**Alpha-enolase (ENO1) in Homo sapiens (entries 1 to 286 of 1719)**

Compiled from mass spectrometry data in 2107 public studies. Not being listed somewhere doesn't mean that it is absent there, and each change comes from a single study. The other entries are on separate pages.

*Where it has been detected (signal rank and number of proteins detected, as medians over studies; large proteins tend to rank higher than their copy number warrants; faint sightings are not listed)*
Flp-In 293 cells: no. 1 of 7700 (1 study)
retinal pigment epithelium: no. 1 of 7100 (1 study)
pancreatic cancer cell lines: no. 1 of 3500 (1 study)
OCI cells: no. 1 of 2900 (1 study)
epithelial cells: no. 1 of 2900 (1 study)
PSN1 cells: no. 2 of 8900 (1 study)
CD34+ hematopoietic stem/progenitor cells: no. 2 of 7000 (1 study)
HUVEC-CS cells: no. 2 of 5900 (1 study)
HEL92.1.7 cells: no. 2 of 5800 (1 study)
HepAD38 cells: no. 2 of 4400 (1 study)
LP-1 cells: no. 3 of 8100 (1 study)
BLM cells: no. 3 of 7700 (1 study)
SCC61 cells: no. 2 of 3300 (1 study)
LM2 cells: no. 3 of 7400 (1 study)
THP-1 macrophages (Homo sapiens with Vaccinia virus): no. 3 of 7200 (1 study)
OECM-1 cells: no. 3 of 6700 (1 study)
U1 cells (Homo sapiens with Human immunodeficiency virus 1): no. 3 of 6400 (1 study)
SKM-1 cells: no. 3 of 6000 (1 study)
ME-1 cells: no. 3 of 5800 (1 study)
PL-21 cells: no. 3 of 5700 (1 study)
HEK293 Flp-In cells: no. 4 of 8400 (1 study)
NCI-H1975 cells: no. 4 of 5500 (2 studies, 2 to 5)
stem cell-derived cardiomyocyte aggregates: no. 3 of 4000 (1 study)
placenta barrier model: no. 4 of 7000 (1 study)
TEX cells: no. 4 of 6800 (1 study)
lymphoblastoid cells: no. 3 of 3600 (2 studies)
H4 neuroglioma cells: no. 3 of 3500 (1 study)
Hs 766T cells: no. 2 of 2400 (2 studies, 2 to 3)
activated CD4+ T cells: no. 3 of 3400 (1 study)
prostate tumor xenograft: no. 2 of 1500 (1 study)
OMM2.5 cells: no. 3 of 3400 (1 study)
MM6 cells: no. 4 of 5900 (1 study)
P12-ICHIKAWA cells: no. 3 of 3300 (1 study)
SET-2 cells: no. 4 of 5900 (1 study)
EOL-1 cells: no. 4 of 5900 (1 study)
UPMM3 cells: no. 3 of 3200 (1 study)
2102Ep cells: no. 3 of 3200 (1 study)
NCI-H838 cells: no. 3 of 3100 (1 study)
JJN-3 cells: no. 5 of 8400 (1 study)
UPMM2 cells: no. 3 of 3000 (1 study)
SNU-387 cells: no. 4 of 6300 (2 studies, 4 to 5)
MD55A3 cells: no. 5 of 7700 (1 study)
KBM-7 cells: no. 5 of 7500 (1 study)
Ewing sarcoma cells: no. 5 of 7300 (1 study)
HK-2 cells (Homo sapiens with Severe acute respiratory syndrome coronavirus 2): no. 4 of 4300 (1 study)
retina: no. 4 of 4100 (2 studies)
HCC38 cells: no. 2 of 960 (1 study)
mature monocyte-derived dendritic cells: no. 4 of 3800 (1 study)
PLB-985 cells: no. 5 of 5900 (1 study)
PeTa cells: no. 4 of 3700 (1 study)
OPM-2 cells: no. 6 of 8100 (1 study)
JeKo-1 cells: no. 5 of 5500 (1 study)
ACHN cells: no. 4 of 3400 (1 study)
iPSC-derived retinal pigment epithelium: no. 6 of 7600 (1 study)
H4 cells: no. 5 of 5100 (1 study)
neuroepithelial stem cells: no. 4 of 3200 (1 study)
osteosarcoma cells: no. 6 of 7100 (1 study)
U-937 cells: no. 5 of 4900 (7 studies, 1 to 20)
AML cells: no. 6 of 5800 (4 studies, 1 to 26)
THP-1 cells (Homo sapiens with Mycobacterium marinum): no. 4 of 3100 (1 study)
kidney tubulointerstitium: no. 6 of 6800 (1 study)
lymphoma cell lines: no. 7 of 9100 (1 study)
MDA-MB-436 cells: no. 3 of 1600 (1 study)
SKOV3-IP1 cells: no. 6 of 6300 (1 study)
cultured cancer cells: no. 7 of 8300 (1 study)
VL-17A cells: no. 6 of 6100 (1 study)
1321N1 cells: no. 8 of 11000 (1 study)
Mono-Mac-6 cells: no. 6 of 6000 (1 study)
KG-1a cells: no. 6 of 6000 (1 study)
SK-MEL-28 cells: no. 6 of 7000 (2 studies, 5 to 8)
RPTEC/TERT1 cells: no. 4 of 3300 (2 studies, 4 to 5)
PC-3 and PC-3M cells: no. 4 of 2600 (1 study)
CD34+ bone marrow cells: no. 5 of 4100 (1 study)
MDA-MB-415 cells: no. 5 of 4000 (1 study)
AML blasts: no. 6 of 5800 (2 studies, 3 to 9)
SiHa cells (Homo sapiens with Human papillomavirus type 16): no. 5 of 3900 (1 study)
SCaBER cells: no. 6 of 5400 (1 study)
hTERT RPE-1 cells: no. 7 of 7100 (3 studies, 4 to 9)
BT-549 cells: no. 6 of 5900 (4 studies, 6 to 8)
THP-1 cells (Homo sapiens with Semliki Forest virus): no. 6 of 4900 (1 study)
RPMI-8226 cells: no. 6 of 4900 (3 studies, 2 to 8)
NCI-H929 cells: no. 8 of 8500 (1 study)
ALL-SIL cells: no. 5 of 3300 (1 study)
H9 embryonic stem cells: no. 6 of 4600 (1 study)
A1847 cells: no. 6 of 4400 (1 study)
AC16 cells (Homo sapiens with Severe acute respiratory syndrome coronavirus 2): no. 6 of 4400 (1 study)
OCI-AML5 cells: no. 7 of 5900 (1 study)
UT-7 cells: no. 7 of 5900 (1 study)
SIG-M5 cells: no. 7 of 5800 (1 study)
293T cells (Homo sapiens with Severe acute respiratory syndrome coronavirus 2): no. 8 of 7600 (1 study)
ML-2 cells: no. 7 of 5800 (1 study)
EBC-1 cells: no. 6 of 5000 (2 studies, 5 to 8)
neural stem cells: no. 8 of 8400 (2 studies, 4 to 13)
B-ALL cells: no. 4 of 1800 (1 study)
Huh7 cells (Homo sapiens with Poliovirus): no. 4 of 1800 (1 study)
EA.hy926 cells: no. 8 of 7900 (2 studies, 8 to 9)
monocyte-derived mature dendritic cells (Homo sapiens with Human alphaherpesvirus 1): no. 6 of 3900 (1 study)
RKO cells: no. 7 of 5200 (9 studies, middle half 5 to 25)
H1944 cells: no. 5 of 2700 (1 study)
DAOY cells: no. 8 of 5900 (2 studies, 6 to 9)
mature monocyte-derived dendritic cells (Homo sapiens with human herpesvirus 1): no. 6 of 3800 (1 study)
HFE cells: no. 4 of 1700 (1 study)
LPS141 cells: no. 8 of 6600 (1 study)
SNU-423 cells: no. 8 of 6600 (1 study)
KYSE-270 cells: no. 9 of 8300 (1 study)
NT2-D1 cells: no. 7 of 4800 (1 study)
SeAx cells: no. 6 of 3500 (1 study)
urothelial cells (Homo sapiens with BK polyomavirus): no. 9 of 7500 (1 study)
urothelial cells: no. 9 of 7500 (1 study)
HSB-2 cells: no. 6 of 3300 (1 study)
HGEK-16 gingival keratinocytes (Homo sapiens with Aggregatibacter aphrophilus): no. 6 of 3300 (1 study)
ECRF24 cells: no. 6 of 3300 (1 study)
HEK293T cells (Homo sapiens with Human immunodeficiency virus 2): no. 3 of 820 (1 study)
neural retina: no. 3 of 810 (1 study)
LS180 cells: no. 11 of 11000 (1 study)
cerebral organoids: no. 8 of 5700 (8 studies, middle half 8 to 12)
SW620 cells: no. 8 of 5000 (6 studies, 4 to 23)
HepaRG cells: no. 5 of 2200 (3 studies)
HEK293T cells (Homo sapiens with Human immunodeficiency virus 1): no. 3 of 800 (1 study)
UPMD2 cells: no. 6 of 3200 (1 study)
A375 cells: no. 8 of 5500 (15 studies, middle half 4 to 14)
anterior lens capsule: no. 8 of 5500 (1 study)
MUTZ-3 cells: no. 7 of 4200 (1 study)
limbal epithelial stem cells: no. 7 of 4100 (1 study)
peripheral blood leukocytes: no. 7 of 4100 (1 study)
K562 cells: no. 8 of 5900 (24 studies, middle half 7 to 11)
NALM-6 cells: no. 10 of 8100 (1 study)
SK-MEL-2 cells: no. 9 of 6600 (1 study)
CD4+ CAR-T cells: no. 8 of 5100 (1 study)
SK-MEL-147 cells: no. 10 of 8000 (1 study)
HMy2.C1R cells: no. 10 of 7700 (1 study)
cortical organoids: no. 8 of 4800 (5 studies, 5 to 48)
KG-1 cells: no. 9 of 6000 (1 study)
LOUCY cells: no. 7 of 3600 (1 study)
A673 cells: no. 9 of 5900 (2 studies, 8 to 10)
dermal lymphatic endothelial cells: no. 8 of 4600 (1 study)
BT40 cells: no. 8 of 4600 (1 study)
CFPAC-1 cells: no. 6 of 2200 (2 studies, 4 to 7)
lung microvascular endothelial cells: no. 8 of 4600 (1 study)
HL-60 cells: no. 8 of 4600 (6 studies, 3 to 17)
HFFF-TERT fibroblasts (Homo sapiens with human cytomegalovirus): no. 9 of 5800 (1 study)
induced regulatory T cells: no. 7 of 3500 (1 study)
glioma stem cells: no. 10 of 7000 (3 studies, 6 to 44)
HCC827 cells: no. 8 of 4500 (2 studies, 3 to 13)
peripheral blood leukemia cells: no. 9 of 5600 (3 studies, 8 to 12)
Expi293F cells: no. 7 of 3400 (1 study)
Caki-2 cells: no. 6 of 2100 (2 studies, 5 to 6)
peripheral blood AML blasts: no. 9 of 5500 (1 study)
HGEK-16 gingival keratinocytes (Homo sapiens with Aggregatibacter aphrophilus with Aggregatibacter actinomycetemcomitans): no. 7 of 3300 (1 study)
HGEK-16 gingival keratinocytes (Homo sapiens with Aggregatibacter actinomycetemcomitans): no. 7 of 3300 (1 study)
intestinal epithelial cell monolayers: no. 9 of 5500 (1 study)
SQ20B cells: no. 7 of 3200 (1 study)
differentiated neurons: no. 7 of 3200 (1 study)
WaGa cells (Homo sapiens with Merkel cell polyomavirus): no. 8 of 4200 (1 study)
renal proximal tubular epithelial cells: no. 11 of 7500 (1 study)
HT-1080 cells: no. 9 of 5000 (5 studies, 7 to 11)
renal proximal tubular epithelial cells (Homo sapiens with BK polyomavirus): no. 11 of 7500 (1 study)
gastric cancer cell lines: no. 11 of 7500 (1 study)
endometrium: no. 8 of 4000 (1 study)
SUM159PT cells: no. 10 of 5600 (6 studies, 2 to 13)
PANC-1 and stellate cell co-culture: no. 6 of 2200 (1 study)
786-O cells: no. 3 of 550 (3 studies, 2 to 32)
monocyte-derived mature dendritic cells: no. 8 of 3900 (1 study)
HCT116 cells: no. 9 of 4900 (33 studies, middle half 6 to 16)
dermal microvascular endothelial cells: no. 10 of 6700 (2 studies, 6 to 15)
monocyte-derived mature dendritic cells (Homo sapiens with Human alphaherpesvirus 2): no. 8 of 3900 (1 study)
bladder cancer cell lines: no. 9 of 4900 (1 study)
differentiated neural progenitor cells: no. 10 of 5900 (1 study)
WM239A cells: no. 11 of 7200 (1 study)
hESC-derived organoids: no. 11 of 7200 (1 study)
PANC-1 cells: no. 8 of 3800 (10 studies, middle half 6 to 16)
dorsolateral prefrontal cortex: no. 7 of 2800 (1 study)
mobilized peripheral blood CD34+ cells: no. 12 of 8300 (1 study)
SK-N-SH cells (Homo sapiens with Severe acute respiratory syndrome coronavirus 2): no. 9 of 4600 (1 study)
HBEC3-KT cells: no. 9 of 4600 (1 study)
CCRF-CEM cells: no. 8 of 3600 (1 study)
iPSC-derived midbrain progenitor cells: no. 11 of 6700 (1 study)
A431/CCKBR cells: no. 8 of 3500 (1 study)
OCI-Ly1 cells: no. 12 of 7900 (1 study)
Panc 10.05 cells: no. 10 of 5500 (1 study)
AMO-1 cells: no. 8 of 3900 (2 studies, 5 to 12)
ARPE-19 cells: no. 11 of 6600 (2 studies, 9 to 13)
C3A cells: no. 8 of 3400 (1 study)
SK-OV-3 cells: no. 8 of 3400 (6 studies, 1 to 19)
NCH82 cells: no. 7 of 2600 (1 study)
PEER cells: no. 8 of 3400 (1 study)
SW48 cells: no. 8 of 3400 (1 study)
cancer cell lines: no. 12 of 6900 (2 studies, 6 to 17)
iPS cells: no. 8 of 3400 (5 studies, 3 to 13)
enteroids: no. 11 of 6300 (1 study)
HPDE cells: no. 7 of 2500 (1 study)
HEK293 cells: no. 10 of 5200 (53 studies, middle half 6 to 16)
JSQ-3 cells: no. 8 of 3300 (1 study)
MOLT-4 cells: no. 10 of 5600 (2 studies, 5 to 16)
MelJuSo cells: no. 10 of 5000 (2 studies, 7 to 13)
Huh7 cells (Homo sapiens with Zika virus): no. 6 of 1800 (1 study)
OVCAR-8 cells: no. 11 of 6000 (3 studies, 5 to 17)
granulosa cells: no. 9 of 4000 (4 studies, 5 to 16)
UMRC-2 cells: no. 7 of 2400 (1 study)
Ishikawa cells: no. 10 of 5400 (2 studies, 8 to 13)
cultured breast cell line: no. 12 of 6900 (1 study)
cartilage chondrocytes: no. 8 of 3100 (1 study)
HGEK-16 gingival keratinocytes: no. 8 of 3100 (1 study)
THP-1 macrophages: no. 10 of 4800 (11 studies, middle half 6 to 19)
mature monocyte-derived dendritic cells (Homo sapiens with human herpesvirus 2): no. 9 of 3800 (1 study)
DLD-1 cells: no. 9 of 3800 (9 studies, middle half 6 to 12)
trophectoderm stem cells: no. 8 of 3000 (1 study)
SK-MEL-239 cells: no. 10 of 4700 (1 study)
LNCaP AI cells: no. 12 of 6700 (1 study)
pancreatic stellate cells: no. 8 of 2600 (2 studies, 2 to 13)
KM12L4a cells: no. 11 of 5600 (1 study)
KM12SM cells: no. 12 of 6700 (1 study)
NUGC cells: no. 7 of 2200 (1 study)
fibroblasts (Homo sapiens with human cytomegalovirus): no. 12 of 6600 (1 study)
C1R cells: no. 7 of 2200 (1 study)
memory T cells: no. 11 of 5500 (1 study)
MKN cells: no. 7 of 2200 (1 study)
Caki-1 cells: no. 7 of 2200 (3 studies, 2 to 13)
U251 cells: no. 11 of 5400 (3 studies, 8 to 28)
umbilical cord blood: no. 7 of 2200 (1 study)
NB4 cells: no. 10 of 4900 (2 studies, 10 to 11)
monocytes (Homo sapiens with Zika virus): no. 8 of 2800 (1 study)
Huh1 cells: no. 12 of 5900 (2 studies, 8 to 15)
LM3 cells: no. 11 of 5300 (1 study)
COR-L24 cells: no. 14 of 8500 (1 study)
LS174T cells: no. 10 of 4700 (2 studies, 10 to 11)
PC-3 cells: no. 11 of 5200 (11 studies, middle half 10 to 28)
CD8+ T cells: no. 7 of 2100 (5 studies, 2 to 27)
HUVEC: no. 12 of 6000 (7 studies, 4 to 56)
Merkel cell carcinoma xenograft tumor (Homo sapiens with Mus musculus): no. 16 of 11000 (1 study)
giant cell tumor of bone cells: no. 13 of 7000 (1 study)
MDA-MB-231 cells: no. 10 of 4100 (40 studies, middle half 6 to 14)
RD cells (Homo sapiens with Enterovirus A71): no. 8 of 2600 (1 study)
ACH-3P cells: no. 8 of 2600 (1 study)
alveolar type 2 epithelial cells: no. 8 of 2600 (1 study)
MEL202 R625G-DEG cells: no. 14 of 7900 (1 study)
low-density neutrophils: no. 9 of 3200 (1 study)
KM12C cells: no. 13 of 6800 (1 study)
leukemic stem/progenitor cells: no. 14 of 7800 (1 study)
SD-1 cells: no. 12 of 5700 (1 study)
451Lu cells: no. 10 of 4000 (1 study)
A549-ACE2 cells: no. 12 of 5700 (3 studies, 3 to 15)
ERα-CALUX cells: no. 11 of 4700 (1 study)
LUHMES cells: no. 11 of 4700 (2 studies, 3 to 19)
A549 cells (Homo sapiens with Human adenovirus C serotype 5): no. 12 of 5600 (1 study)
SK-N-BE(2)-C cells: no. 11 of 4700 (1 study)
trophectoderm-like cells: no. 15 of 8600 (1 study)
HFFF-TERT fibroblasts (Homo sapiens with Vaccinia virus): no. 14 of 6900 (2 studies, 10 to 17)
low-grade serous ovarian carcinoma cell lines: no. 12 of 5500 (1 study)
WPMY-1 cells: no. 9 of 3100 (1 study)
HFFF-TERT fibroblasts: no. 14 of 6900 (2 studies, 10 to 17)
CHME3 cells: no. 10 of 3800 (1 study)
CD8+ CAR-T cells: no. 13 of 6400 (1 study)
brown adipocytes: no. 9 of 3100 (1 study)
LNCaP cells: no. 12 of 5000 (8 studies, middle half 8 to 32)
Ramos cells: no. 11 of 4500 (5 studies, 4 to 18)
THP-1 cells: no. 11 of 4400 (18 studies, middle half 6 to 21)
92-1 cells: no. 9 of 2900 (1 study)
T-REx-293 cells: no. 14 of 7100 (2 studies, 9 to 19)
NCI-H2030 cells: no. 12 of 5600 (2 studies, 7 to 18)
induced pluripotent stem cells: no. 14 of 7000 (20 studies, middle half 8 to 36)
mammary epithelial and breast cancer cell lines: no. 11 of 4300 (1 study)
MIA PaCa-2 cells: no. 12 of 5100 (13 studies, middle half 8 to 15)
HaCaT cells (Homo sapiens with Human alphaherpesvirus 1): no. 13 of 5800 (1 study)
double-positive cells: no. 13 of 5800 (1 study)
MOLT-16 cells: no. 10 of 3400 (1 study)
SW480 cells: no. 14 of 6500 (9 studies, middle half 9 to 23)
HEK293T cells: no. 12 of 4700 (50 studies, middle half 8 to 18)
neural progenitor cells: no. 11 of 4000 (6 studies, 1 to 49)
MEG-01 cells: no. 15 of 7300 (2 studies, 9 to 21)
HPB-ALL cells: no. 10 of 3200 (1 study)
KMS-34 cells: no. 12 of 4700 (1 study)
intestinal organoid monolayers (Homo sapiens with microbial community): no. 14 of 6300 (1 study)
microglia: no. 15 of 7200 (1 study)
naive T cells: no. 13 of 5400 (1 study)
kidney tubular epithelial cells: no. 17 of 9200 (1 study)
ChiPS4 cells: no. 11 of 3900 (1 study)
KKU-100 cells: no. 2 of 130 (1 study)
H226 cells: no. 10 of 3100 (1 study)
Kasumi-1 cells: no. 12 of 4500 (3 studies, 3 to 48)
SW1990 cells: no. 15 of 7000 (1 study)
QBI-293 cells: no. 15 of 7000 (1 study)
T cells: no. 11 of 3700 (7 studies, 5 to 24)
H1975 cells: no. 10 of 3000 (1 study)
SUP-T1 cells: no. 10 of 2700 (2 studies, 7 to 12)
A549-hACE2 cells: no. 15 of 6700 (1 study)